# LRRC47 (Leucine-rich repeat-containing protein 47) in Homo sapiens (entries 1 to 264 of 1056)

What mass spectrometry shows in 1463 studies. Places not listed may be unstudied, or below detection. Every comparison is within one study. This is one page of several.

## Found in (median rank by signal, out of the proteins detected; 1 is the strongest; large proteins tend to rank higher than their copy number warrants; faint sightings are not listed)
• medulloblastoma tumor: no. 210 of 8300 (1 study)
• D283 Med cells: no. 310 of 9600 (1 study)
• cortical plate: no. 170 of 2600 (1 study)
• medulloblastoma: no. 320 of 7700 (2 studies, 200 to 450)
• MD55A3 cells: no. 330 of 7700 (1 study)
• VL-17A cells: no. 310 of 6100 (1 study)
• striatum: no. 120 of 840 (1 study)
• trophectoderm-like cells: no. 380 of 8600 (1 study)
• SaOS-2 cells: no. 320 of 5400 (2 studies, 260 to 380)
• subplate: no. 130 of 830 (1 study)
• naive pluripotent stem cells: no. 300 of 4300 (1 study)
• dorsal subventricular zone: no. 130 of 770 (1 study)
• iris: no. 250 of 2800 (1 study)
• cerebellar cortex: no. 140 of 790 (1 study)
• cerebellar white matter: no. 150 of 890 (1 study)
• lateral ganglionic eminence: no. 140 of 770 (1 study)
• NCH82 cells: no. 270 of 2600 (1 study)
• medial ganglionic eminence: no. 150 of 760 (1 study)
• kidney tubules: no. 390 of 5000 (1 study)
• iPSC-derived neural cells: no. 510 of 8300 (1 study)
• spinal cord: no. 160 of 820 (1 study)
• Merkel cell carcinoma xenograft tumor (Homo sapiens with Mus musculus): no. 580 of 11000 (1 study)
• osteosarcoma cells: no. 490 of 7100 (1 study)
• lentoid bodies: no. 540 of 8700 (1 study)
• oocytes: no. 250 of 1900 (1 study)
• prostate tumor orthograft (Homo sapiens with Mus musculus): no. 330 of 3000 (1 study)
• CD34+ hematopoietic stem/progenitor cells: no. 510 of 7000 (1 study)
• NT2-D1 cells: no. 420 of 4800 (1 study)
• lung adenocarcinoma cells: no. 510 of 7100 (2 studies, 340 to 680)
• JeKo-1 cells: no. 460 of 5500 (1 study)
• hESC-derived organoids: no. 520 of 7200 (1 study)
• cancer cell lines: no. 510 of 6900 (2 studies, 330 to 690)
• QBI-293 cells: no. 520 of 7000 (1 study)
• Flp-In T-REx 293 cells: no. 570 of 8300 (1 study)
• synovial membrane: no. 520 of 7000 (1 study)
• pancreatic neuroendocrine neoplasm: no. 520 of 7000 (1 study)
• ventricular zone: no. 320 of 2600 (1 study)
• WaGa cells (Homo sapiens with Merkel cell polyomavirus): no. 410 of 4200 (1 study)
• VCaP cells: no. 510 of 6300 (2 studies, 500 to 510)
• cortical organoids: no. 450 of 4800 (5 studies, 310 to 530)
• SCC13 cells: no. 430 of 4400 (1 study)
• premotor cortex: no. 390 of 3700 (1 study)
• CA1 region of hippocampus: no. 480 of 5300 (1 study)
• intestine: no. 340 of 2600 (1 study)
• 1321N1 cells: no. 700 of 11000 (1 study)
• pluripotent stem cells: no. 500 of 5600 (1 study)
• Flp-In 293 cells: no. 590 of 7700 (1 study)
• urothelial cells: no. 590 of 7500 (1 study)
• pluripotent stem cell-derived neurons: no. 430 of 4100 (1 study)
• RD cells (Homo sapiens with Enterovirus A71): no. 350 of 2600 (1 study)
• iPSC-derived neurons: no. 560 of 6800 (6 studies, 340 to 1000)
• MOLT-4 cells: no. 510 of 5600 (2 studies, 440 to 580)
• urothelial cells (Homo sapiens with BK polyomavirus): no. 600 of 7500 (1 study)
• LS180 cells: no. 730 of 11000 (1 study)
• telencephalic organoids: no. 540 of 5900 (1 study)
• KYSE-270 cells: no. 630 of 8300 (1 study)
• PC-3 cells: no. 540 of 5800 (10 studies, middle half 480 to 570)
• OCI-Ly1 cells: no. 630 of 7900 (1 study)
• SK-MEL-28 cells: no. 600 of 7000 (2 studies, 460 to 730)
• MEL202 R625G-DEG cells: no. 640 of 7900 (1 study)
• hippocampus: no. 470 of 4100 (4 studies, 350 to 660)
• iPS cells: no. 420 of 3400 (5 studies, 330 to 1200)
• iPSC-derived neuronal cells: no. 640 of 7600 (1 study)
• intermediate monocytes: no. 470 of 4100 (1 study)
• PeTa cells: no. 440 of 3700 (1 study)
• Ewing sarcoma cells: no. 630 of 7300 (1 study)
• T-REx-293 cells: no. 630 of 7100 (2 studies, 620 to 630)
• induced neurons: no. 570 of 5900 (5 studies, 400 to 900)
• tumor: no. 600 of 6200 (1 study)
• iPSC-derived dopaminergic neurons: no. 710 of 8800 (1 study)
• neurons: no. 580 of 5800 (1 study)
• SiHa cells (Homo sapiens with Human papillomavirus type 16): no. 480 of 3900 (1 study)
• skin tumor: no. 610 of 6500 (1 study)
• OECM-1 cells: no. 620 of 6700 (1 study)
• H4 cells: no. 540 of 5100 (1 study)
• differentiated neural progenitor cells: no. 590 of 5900 (1 study)
• cerebral organoids: no. 560 of 5400 (9 studies, middle half 510 to 790)
• induced pluripotent stem cells: no. 640 of 7000 (20 studies, middle half 490 to 830)
• SNU-423 cells: no. 620 of 6600 (1 study)
• KM12 cells: no. 570 of 5500 (2 studies, 560 to 580)
• right atrium: no. 560 of 5200 (2 studies, 460 to 660)
• embryonic stem cells: no. 650 of 7100 (6 studies, 400 to 790)
• NLF cells: no. 460 of 3600 (1 study)
• perirhinal cortex: no. 540 of 4900 (1 study)
• ABC-1 cells: no. 450 of 3300 (1 study)
• BxPC-3 cells: no. 450 of 3300 (3 studies, 450 to 830)
• HFFF-TERT fibroblasts (Homo sapiens with Human betaherpesvirus 5): no. 660 of 7000 (2 studies, 600 to 720)
• H9 embryonic stem cells: no. 540 of 4600 (1 study)
• NIH:OVCAR-3 cells: no. 560 of 4900 (1 study)
• double-positive cells: no. 600 of 5800 (1 study)
• exocrine pancreas: no. 610 of 5800 (2 studies, 560 to 650)
• mesangial cells: no. 660 of 6800 (1 study)
• SW1463 cells: no. 740 of 8600 (1 study)
• UT-7 cells: no. 620 of 5900 (1 study)
• stem cell-derived cerebral organoids: no. 600 of 5600 (1 study)
• BLM cells: no. 710 of 7700 (1 study)
• HFFF2 cells: no. 670 of 6700 (1 study)
• HEK293A cells: no. 540 of 4400 (1 study)
• stem cell-derived cardiomyocyte aggregates: no. 510 of 4000 (1 study)
• Expi293F cells: no. 480 of 3400 (1 study)
• GSC456 glioblastoma stem cells: no. 690 of 7000 (1 study)
• TEX cells: no. 680 of 6800 (1 study)
• 2102Ep cells: no. 470 of 3200 (1 study)
• HEK293 Flp-In cells: no. 760 of 8400 (1 study)
• NBL-S cells: no. 520 of 3900 (1 study)
• fibroblasts (Homo sapiens with Murine respirovirus): no. 710 of 7300 (1 study)
• Purkinje cells: no. 490 of 3400 (1 study)
• epidermis of skin equivalent: no. 500 of 3700 (1 study)
• H1299 cells: no. 720 of 7300 (3 studies, 710 to 1500)
• SK-MEL-239 cells: no. 580 of 4700 (1 study)
• Hep3B2.1-7 cells: no. 690 of 6600 (1 study)
• bladder cancer cell lines: no. 590 of 4900 (1 study)
• glioblastoma tumor: no. 480 of 3100 (1 study)
• type 2 skeletal muscle fibers: no. 370 of 1900 (1 study)
• SH-SY5Y cells: no. 730 of 7100 (16 studies, middle half 510 to 890)
• iPSC-derived retinal pigment epithelium: no. 750 of 7600 (1 study)
• UPMD2 cells: no. 490 of 3200 (1 study)
• cervical squamous cell carcinoma cells: no. 690 of 6300 (1 study)
• LNCaP-abl cells: no. 380 of 1900 (1 study)
• type 1 skeletal muscle fibers: no. 380 of 1900 (1 study)
• COR-L24 cells: no. 810 of 8500 (1 study)
• TT cells: no. 800 of 8100 (1 study)
• HCA2 fibroblasts: no. 390 of 2000 (1 study)
• UPMM2 cells: no. 490 of 3000 (1 study)
• KM12C cells: no. 730 of 6800 (1 study)
• fibroblasts (Homo sapiens with human cytomegalovirus): no. 730 of 6600 (1 study)
• SKOV3-IP1 cells: no. 720 of 6300 (1 study)
• entorhinal cortex: no. 620 of 4800 (1 study)
• RC-K8 cells: no. 800 of 7800 (1 study)
• melanoma: no. 780 of 7300 (3 studies, 530 to 1200)
• HEK293T cells (Homo sapiens with Human immunodeficiency virus 1): no. 260 of 800 (1 study)
• craniopharyngioma: no. 550 of 3600 (1 study)
• SNU-C5 cells (Homo sapiens with Escherichia coli): no. 880 of 9100 (1 study)
• placenta barrier model: no. 770 of 7000 (1 study)
• neural stem cells: no. 840 of 8400 (2 studies, 670 to 1000)
• kidney tubular epithelial cells: no. 890 of 9200 (1 study)
• spleen: no. 530 of 3200 (1 study)
• BJ-5ta cells: no. 750 of 6400 (1 study)
• 293T cells (Homo sapiens with Severe acute respiratory syndrome coronavirus 2): no. 820 of 7600 (1 study)
• SK-MEL-147 cells: no. 840 of 8000 (1 study)
• KG-1 cells: no. 740 of 6000 (1 study)
• naive T cells: no. 700 of 5400 (1 study)
• UPMM3 cells: no. 540 of 3200 (1 study)
• A549 cells (Homo sapiens with Simian adenovirus Y25 with Severe acute respiratory syndrome coronavirus 2): no. 760 of 6400 (1 study)
• mobilized peripheral blood CD34+ cells: no. 870 of 8300 (1 study)
• HEK293T cells (Homo sapiens with Human immunodeficiency virus 2): no. 270 of 820 (1 study)
• choroid plexus organoids: no. 760 of 6300 (1 study)
• LS174T cells: no. 660 of 4700 (2 studies, 520 to 800)
• epidermis: no. 470 of 2400 (2 studies, 370 to 580)
• HFFF2 cells (Homo sapiens with Human betaherpesvirus 5): no. 790 of 6800 (1 study)
• MCF7 and T47D cells: no. 830 of 7400 (1 study)
• K562 cells: no. 740 of 5900 (23 studies, middle half 650 to 1000)
• low-grade serous ovarian carcinoma cell lines: no. 720 of 5500 (1 study)
• iPSC-derived cortical neurons: no. 720 of 5500 (2 studies, 510 to 930)
• NT2 cells: no. 760 of 6100 (2 studies, 670 to 860)
• midbrain organoids: no. 650 of 4400 (2 studies, 370 to 930)
• KM12L4a cells: no. 740 of 5600 (1 study)
• coronary artery endothelial cells: no. 680 of 4700 (3 studies, 550 to 1300)
• soleus muscle: no. 680 of 4700 (2 studies, 430 to 920)
• SNU-C5 cells: no. 880 of 8000 (1 study)
• cancer-associated fibroblasts: no. 810 of 6700 (2 studies, 700 to 930)
• JJN-3 cells: no. 910 of 8400 (1 study)
• NCI-H23 cells: no. 730 of 5400 (2 studies, 500 to 960)
• H460 cells: no. 800 of 6500 (1 study)
• SU-DIPGXIII cells: no. 510 of 2600 (1 study)
• 92-1 cells: no. 540 of 2900 (1 study)
• Kasumi-1 cells: no. 670 of 4500 (3 studies, 500 to 810)
• DAOY cells: no. 770 of 5900 (2 studies, 730 to 800)
• NCI-H929 cells: no. 920 of 8500 (1 study)
• cultured cancer cells: no. 910 of 8300 (1 study)
• motor cortex: no. 550 of 3000 (1 study)
• renal proximal tubular epithelial cells: no. 870 of 7500 (1 study)
• germinal vesicle oocytes: no. 780 of 6000 (1 study)
• OVSAHO cells: no. 710 of 5000 (1 study)
• SK-N-BE(2) cells (Homo sapiens with Human alphaherpesvirus 3): no. 750 of 5600 (1 study)
• HEK293T cells (Homo sapiens with Severe acute respiratory syndrome coronavirus 2): no. 730 of 5200 (1 study)
• MKL-1 cells (Homo sapiens with Merkel cell polyomavirus): no. 630 of 3900 (1 study)
• HEL92.1.7 cells: no. 770 of 5800 (1 study)
• KM12SM cells: no. 830 of 6700 (1 study)
• pancreatic islets: no. 700 of 4700 (3 studies, 640 to 1000)
• 22Rv1 cells: no. 720 of 5100 (9 studies, middle half 450 to 1100)
• Jurkat cells: no. 770 of 5600 (19 studies, middle half 670 to 1100)
• colon goblet cells: no. 840 of 6800 (1 study)
• brainstem organoids: no. 560 of 3000 (1 study)
• HMy2.C1R cells: no. 910 of 7700 (1 study)
• testis: no. 640 of 3900 (2 studies, 630 to 660)
• SK-OV-3 cells: no. 600 of 3400 (6 studies, 160 to 1100)
• BT-549 cells: no. 790 of 5900 (4 studies, 360 to 1500)
• iPSC-derived midbrain progenitor cells: no. 840 of 6700 (1 study)
• A549-hACE2 cells (Homo sapiens with Severe acute respiratory syndrome coronavirus 2): no. 850 of 6700 (1 study)
• iPSC-derived myoblasts: no. 780 of 5700 (1 study)
• renal proximal tubular epithelial cells (Homo sapiens with BK polyomavirus): no. 900 of 7500 (1 study)
• RKO cells: no. 750 of 5200 (9 studies, middle half 700 to 890)
• A375 cells: no. 790 of 5800 (15 studies, middle half 630 to 890)
• HEK293 cells: no. 770 of 5400 (53 studies, middle half 580 to 960)
• 2-cell embryo: no. 820 of 6100 (1 study)
• OV81.2 cells: no. 890 of 7200 (1 study)
• cartilage chondrocytes: no. 580 of 3100 (1 study)
• glioma stem cells: no. 880 of 7000 (3 studies, 740 to 1200)
• A549-hACE2 cells: no. 860 of 6700 (1 study)
• NCI-H660 cells: no. 1000 of 9500 (1 study)
• HepG2 cells: no. 820 of 6000 (20 studies, middle half 670 to 1100)
• limbal epithelial stem cells: no. 680 of 4100 (1 study)
• IMR-90 cells: no. 920 of 7500 (1 study)
• brain: no. 730 of 4700 (5 studies, 550 to 1400)
• HEK293T cells: no. 730 of 4700 (50 studies, middle half 590 to 920)
• melanoma tumor: no. 560 of 2700 (1 study)
• HFFF-TERT fibroblasts (Homo sapiens with human cytomegalovirus): no. 810 of 5800 (1 study)
• lymphoma cell lines: no. 1000 of 9100 (1 study)
• neural progenitor cells: no. 860 of 6500 (4 studies, 690 to 1200)
• iPSC-derived cardiac cells: no. 880 of 6800 (1 study)
• MM6 cells: no. 820 of 5900 (1 study)
• pancreatic cancer cells: no. 850 of 6300 (3 studies, 780 to 1800)
• SGBS preadipocytes: no. 550 of 2600 (1 study)
• small intestine epithelium: no. 320 of 890 (1 study)
• iPSC-derived astrocytes (Homo sapiens with JC polyomavirus): no. 940 of 7600 (1 study)
• HD-MB03 cells: no. 710 of 4300 (2 studies, 560 to 860)
• RS4;11 cells: no. 820 of 5800 (1 study)
• aortic smooth muscle cells: no. 780 of 5300 (1 study)
• brain microvascular endothelial cells: no. 750 of 4900 (5 studies, 630 to 1200)
• gastric tumor tissue: no. 420 of 1500 (1 study)
• adrenal gland: no. 860 of 6300 (3 studies, 380 to 1700)
• left atrium: no. 790 of 5300 (1 study)
• hippocampal graft (Homo sapiens with Mus musculus): no. 950 of 7600 (1 study)
• KARPAS-45 cells: no. 630 of 3400 (1 study)
• HK-2 cells: no. 740 of 4600 (2 studies, 690 to 790)
• KURAMOCHI cells: no. 780 of 5100 (1 study)
• skin fibroblasts: no. 690 of 3900 (10 studies, middle half 520 to 1100)
• SK-MEL-2 cells: no. 890 of 6600 (1 study)
• ChiPS4 cells: no. 680 of 3900 (1 study)
• HUVEC-CS cells: no. 850 of 5900 (1 study)
• embryoid bodies: no. 940 of 7200 (1 study)
• patient-derived tumoroids: no. 900 of 6600 (1 study)
• NCI-H838 cells: no. 620 of 3100 (1 study)
• Huh7 cells (Homo sapiens with Severe acute respiratory syndrome coronavirus 2): no. 850 of 5900 (2 studies, 430 to 1300)
• dentate gyrus: no. 770 of 4900 (1 study)
• breast tumor: no. 630 of 3200 (9 studies, middle half 460 to 980)
• cortical neurons: no. 510 of 2200 (1 study)
• luminal progenitor cells: no. 850 of 5800 (1 study)
• MEG-01 cells: no. 950 of 7300 (2 studies, 780 to 1100)
• P12-ICHIKAWA cells: no. 640 of 3300 (1 study)
• HCT116 cells: no. 800 of 5100 (34 studies, middle half 730 to 1100)
• bone marrow stromal stem cells: no. 680 of 3700 (1 study)
• ME-1 cells: no. 850 of 5800 (1 study)
• SK-N-SH cells (Homo sapiens with Severe acute respiratory syndrome coronavirus 2): no. 760 of 4600 (1 study)
• H441 cells: no. 980 of 7600 (3 studies, 880 to 2000)
• HT-1080 cells: no. 800 of 5000 (5 studies, 700 to 1200)
• KG-1a cells: no. 870 of 6000 (1 study)
• LNCaP AI cells: no. 920 of 6700 (1 study)
• prostate: no. 770 of 4700 (2 studies, 680 to 860)
• induced hepatocytes: no. 860 of 5900 (1 study)
• endothelial cells: no. 740 of 4300 (1 study)
• pleura: no. 840 of 5500 (1 study)
• pericytes (Homo sapiens with Human immunodeficiency virus 1 with Severe acute respiratory syndrome coronavirus 2): no. 920 of 6500 (1 study)
• osteoblasts: no. 960 of 7100 (1 study)
• PL-21 cells: no. 860 of 5700 (1 study)
• Huh7 cells (Homo sapiens with MERS coronavirus): no. 940 of 6900 (1 study)
• SUM159PT cells: no. 850 of 5600 (5 studies, 520 to 1600)
• pericytes (Homo sapiens with Severe acute respiratory syndrome coronavirus 2): no. 920 of 6500 (1 study)
• pericytes: no. 920 of 6500 (1 study)
• CHP-212 cells: no. 500 of 1900 (1 study)
• internal thoracic artery endothelial cells: no. 630 of 3000 (1 study)
• ARPE-19 cells: no. 930 of 6600 (2 studies, 640 to 1200)
• Panc-1 cells: no. 860 of 5600 (8 studies, middle half 780 to 1000)